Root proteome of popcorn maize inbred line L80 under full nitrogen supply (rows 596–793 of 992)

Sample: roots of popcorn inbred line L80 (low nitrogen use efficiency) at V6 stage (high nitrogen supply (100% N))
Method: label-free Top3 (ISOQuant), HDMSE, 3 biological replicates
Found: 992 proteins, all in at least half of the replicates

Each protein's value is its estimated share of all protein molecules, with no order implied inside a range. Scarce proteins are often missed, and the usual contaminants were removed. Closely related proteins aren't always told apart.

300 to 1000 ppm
A0A804LI35 (Cysteine-rich repeat secretory protein 55)
A0A804M4G2 (PEROXIDASE_4 domain-containing protein)
A0A804MJS2 (Protein TPLATE)
A0A804MVU9 (phosphoribosylformylglycinamidine cyclo-ligase)
A0A804N4B1 (Sucrose transport protein SUC4)
A0A804N5U7 (H(+)-exporting diphosphatase)
A0A804N9X8 (Pectinesterase)
A0A804NMS4 (KH type-2 domain-containing protein)
A0A804P6R5 (Methylenetetrahydrofolate reductase)
A0A804PIP4 (Guanosine nucleotide diphosphate dissociation inhibitor)
A0A804U708 (Guanosine nucleotide diphosphate dissociation inhibitor)
APY3_2 (Putative apyrase 3)
Bx8 (DIMBOA UDP-glucosyltransferase BX8)
ERD6 (Sugar transporter ERD6-like 6)
HIR3 (Hypersensitive induced reaction3)
LOC100126542 (H(+)-exporting diphosphatase)
LOC100136879 (CSC1-like protein ERD4)
LOC100191248 (20 kDa chaperonin chloroplastic)
LOC100191362 (Reticulon-like protein)
LOC100191453 (NADH dehydrogenase [ubiquinone] iron-sulfur protein 1 mitochondrial)
LOC100191489 (Phospholipid:diacylglycerol acyltransferase 1)
LOC100191612 (60S ribosomal protein L6)
LOC100191650 (Vesicle-associated membrane protein 726)
LOC100191858 (Splicing factor U2af small subunit B-like)
LOC100191862 (UDP-glucuronate decarboxylase)
LOC100191888 (2-hydroxyacyl-CoA lyase)
LOC100192516 (60S ribosomal protein L3-1)
LOC100192647 (Methyltransferase)
LOC100192721 (NTP_transferase domain-containing protein)
LOC100192871 (alpha-L-fucosidase)
LOC100192903 (Splicing factor U2af large subunit)
LOC100193140 (Proteasome subunit alpha type)
LOC100193342 (Transmembrane 9 superfamily member)
LOC100193437 (Importin subunit alpha)
LOC100193522 (glycerol kinase)
LOC100193699 (60S ribosomal protein L32-1)
LOC100193890 (non-reducing end alpha-L-arabinofuranosidase)
LOC100217157 (protein-synthesizing GTPase)
LOC100217184 (Gamma carbonic anhydrase 1 mitochondrial)
LOC100217217 (thioredoxin-dependent peroxiredoxin)
LOC100217298 (Aldose 1-epimerase)
LOC100272422 (Cleavage and polyadenylation specificity factor (CPSF) A subunit protein)
LOC100272519 (Dihydrolipoamide acetyltransferase component of pyruvate dehydrogenase complex)
LOC100272801 (Trans-cinnamate 4-monooxygenase)
LOC100273126 (Diaminopimelate decarboxylase)
LOC100273202 (Carboxypeptidase)
LOC100273471 (RNA-binding (RRM/RBD/RNP motifs) family protein)
LOC100273789 (HP domain-containing protein)
LOC100273952 (Pept_C1 domain-containing protein)
LOC100273989 (Peroxidase)
LOC100274054 (FAS1 domain-containing protein)
LOC100274106 (argininosuccinate synthase)
LOC100274227 (40S ribosomal protein S7)
LOC100274411 (RNA-binding protein 39)
LOC100275493 (carbonic anhydrase)
LOC100276245 (Peroxidase)
LOC100276330 (Alba domain-containing protein)
LOC100279274 (Protein kinase domain-containing protein)
LOC100279290 (Glucose-6-phosphate 1-dehydrogenase)
LOC100279855 (HP domain-containing protein)
LOC100279992 (HATPase_c domain-containing protein)
LOC100279996 (Beta-D-xylosidase 4)
LOC100280242 (Peptidase_M1 domain-containing protein)
LOC100280285 (Pectinesterase)
LOC100280325 (GDP-mannose 3,5-epimerase 2 isoform 1)
LOC100280568 (Actin-depolymerizing factor 10)
LOC100280714 (3-oxoacyl-[acyl-carrier-protein] synthase III chloroplastic)
LOC100281032 (Peroxidase)
LOC100281346 (Protein kinase domain-containing protein)
LOC100281372 (Mitochondrial outer membrane protein porin 6)
LOC100281592 (Glucose-6-phosphate isomerase)
LOC100281695 (3-hydroxybutyryl-CoA epimerase)
LOC100281813 (Cytochrome b561 and DOMON domain-containing protein)
LOC100282067 (Aspergillus nuclease S1)
LOC100282076 (Lichenase-2)
LOC100282267 (Actin)
LOC100282392 (GroES-like zinc-binding alcohol dehydrogenase family protein)
LOC100282592 (Co-chaperone protein p23)
LOC100282637 (BR-signaling kinase 3)
LOC100282651 (Wound/stress protein)
LOC100282748 (aldehyde dehydrogenase (NAD(+)))
LOC100283445 (LL-diaminopimelate aminotransferase chloroplastic)
LOC100283742 (Thioredoxin-disulfide reductase)
LOC100283821 (Hsp20/alpha crystallin family protein)
LOC100283841 (Obg-like ATPase 1)
LOC100283901 (Ras-related protein RABH1b)
LOC100284317 (Glucose-6-phosphate 1-dehydrogenase)
LOC100284431 (Harpin-induced protein)
LOC100284902 (3-isopropylmalate dehydratase)
LOC100285056 (Peroxidase)
LOC100285218 (Beta-adaptin-like protein)
LOC100285268 (60S ribosomal protein L26-1)
LOC100285313 (Glycine-rich RNA-binding protein 7)
LOC100285374 (Heat shock 70 kDa protein)
LOC100285512 (Cytochrome b561 and DOMON domain-containing protein)
LOC100285577 (Peroxidase)
LOC100285961 (T-complex protein 1 subunit gamma)
LOC100304373 (4-coumarate--CoA ligase)
LOC100381598 (Transmembrane CLPTM1 family protein)
LOC100381648 (Transmembrane 9 superfamily member)
LOC100381988 (Importin N-terminal domain-containing protein)
LOC100382048 (Transmembrane protein 214)
LOC100382060 (Vesicle-fusing ATPase)
LOC100382295 (UTP--glucose-1-phosphate uridylyltransferase)
LOC100382413 (Actin-interacting protein 1-2)
LOC100382688 (SEC12-like protein 1)
LOC100383058 (SEC7 domain-containing protein)
LOC100383411 (Plasma membrane ATPase)
LOC100383424 (TIM-barrel signal transduction protein)
LOC100383470 (Monocopper oxidase-like protein SKU5)
LOC100383550 (Cellulose synthase-like protein D2)
LOC100383569 (GMP synthase (glutamine-hydrolyzing))
LOC100383599 (Dihydrolipoyl dehydrogenase)
LOC100383977 (Coatomer subunit beta')
LOC100384763 (Carbohydrate-binding-like fold)
LOC100501536 (Heat shock 70 kDa protein)
LOC100501719 (Dihydrolipoyl dehydrogenase)
LOC100502115 (Coatomer subunit alpha)
LOC100502219 (Double Clp-N motif-containing P-loop nucleoside triphosphate hydrolase superfamily protein)
LOC100502498 (H/ACA ribonucleoprotein complex subunit 4)
LOC100857099 (Guanine-nucleotide-exchange protein)
LOC101027224 (Aspartyl protease AED1)
LOC101202696 (Thiolase1)
LOC103625729 (DPP6 N-terminal domain-like protein)
LOC103629842 (FAD-binding PCMH-type domain-containing protein)
LOC103631647 (60S ribosomal protein L5-1)
LOC103632349 (Long-chain-fatty-acid--CoA ligase)
LOC103632974 (Proteasome subunit beta type-1)
LOC103633479 (Peroxidase)
LOC103633483 (Peroxidase)
LOC103633484 (DExH-box ATP-dependent RNA helicase DExH12)
LOC103635254 (Peroxidase)
LOC103635817 (Phosphoglycerate kinase)
LOC103637796 (dynamin GTPase)
LOC103638141 (endo-1,3(4)-beta-glucanase)
LOC103639126 (Beta-adaptin-like protein)
LOC103642042 (26S proteasome non-ATPase regulatory subunit 1 homolog)
LOC103642057 (Protein kinase domain-containing protein)
LOC103643229 (Cytochrome P450 family 706 subfamily A polypeptide 5)
LOC103643317 (Aminopeptidase)
LOC103644149 (DUF6598 domain-containing protein)
LOC103651144 (Insulin-degrading enzyme-like 1 peroxisomal)
LOC103652771 (Dirigent protein)
LOC103653975 (Protein CROWDED NUCLEI 1)
LOC103654182 (Nudix hydrolase 3)
LOC109944067 (Alba domain-containing protein)
LOC541807 (Cellulose synthase A catalytic subunit 3)
LOC541944 (formate--tetrahydrofolate ligase)
LOC542087 (CAF1C_H4-bd domain-containing protein)
LOC542319 (acetyl-CoA carboxylase)
LOC542328 (H(+)-exporting diphosphatase)
LOC542389 (ADP/ATP translocase)
LOC542564 (Cellulose synthase)
LOC542610 (Ribosomal protein L26)
LOC542698 (Iso_dh domain-containing protein)
LOC606414 (Protein disulfide-isomerase)
LOC606442 (Nitrate transport1)
LOC778431 (Delta-1-pyrroline-5-carboxylate synthase)
mis1 (Putative aldehyde dehydrogenase MIS1)
PDIL2-1 (Protein disulfide isomerase)
pht1 (H(+)/Pi cotransporter)
RAB15 (Glycine-rich RNA-binding, abscisic acid-inducible protein)
SIR (Sulfite reductase [ferredoxin], chloroplastic)
TUBB1 (Tubulin beta-1 chain)
ZEAMMB73_Zm00001d003265 (Topoisomerase-like protein)
ZEAMMB73_Zm00001d006036 (Heat shock 70 kDa protein 9 mitochondrial)
ZEAMMB73_Zm00001d006725 (Eukaryotic peptide chain release factor subunit 1-1)
ZEAMMB73_Zm00001d012161 (60S ribosomal protein L5-1 homolog b)
ZEAMMB73_Zm00001d013076 (60S ribosomal protein L4-1)
ZEAMMB73_Zm00001d034914 (Protein EXPORTIN 1A)
ZEAMMB73_Zm00001d036328 (oxoglutarate dehydrogenase (succinyl-transferring))
ZEAMMB73_Zm00001d038776 (Putative mitochondrial-processing peptidase subunit alpha-2 chloroplastic/mitochondrial)
ZEAMMB73_Zm00001d048091 (ATP synthase subunit gamma)
ZEAMMB73_Zm00001d049351 (3-hydroxyacyl-[acyl-carrier-protein] dehydratase)

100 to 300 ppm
A0A804Q5I4 (14_3_3 domain-containing protein)
LOC100191234 (diaminopimelate epimerase)
LOC100194158 (Protein transport protein Sec24-like)
LOC100272402 (proline--tRNA ligase)
LOC100273433 (Plastidic phosphate translocator-like protein1)
LOC100273579 (Phenylalanine ammonia-lyase)
LOC100279566 (Subtilisin-like protease SBT1.7)
LOC100280404 (NADH dehydrogenase [ubiquinone] iron-sulfur protein 1 mitochondrial)
LOC100283066 (Sorbitol dehydrogenase)
LOC100284255 (Pre-mRNA-processing factor 19)
LOC100285385 (Protein ROOT HAIR DEFECTIVE 3 homolog)
LOC100285684 (Synaptotagmin-2)
LOC100285685 (Purple acid phosphatase)
LOC100285774 (Oxysterol-binding protein-related protein 3B)
LOC100285971 (4-coumarate--CoA ligase)
LOC100382771 (PFU domain-containing protein)
LOC100384052 (Transducin/WD40 repeat-like superfamily protein)
LOC103640660 (Calcium-transporting ATPase)
LOC542172 (GTP-binding protein SAR1A)
LOC542264 (Ferredoxin--nitrite reductase chloroplastic)
LOC542412 (Porin1)
LOC542519 (peptidylprolyl isomerase)
LOC606443 (Aldedh domain-containing protein)
NFR (NADH-cytochrome b5 reductase)